== Solute carrier family 5 member 4B (Slc5a4b), Mus musculus ==

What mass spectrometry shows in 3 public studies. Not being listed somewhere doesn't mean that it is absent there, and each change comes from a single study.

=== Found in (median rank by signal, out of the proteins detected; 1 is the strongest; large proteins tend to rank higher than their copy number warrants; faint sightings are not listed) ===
small intestine | #1700 of 6900 (1 study)
small intestine epithelium | #2200 of 4900 (1 study)
intestine | #4100 of 8000 (1 study)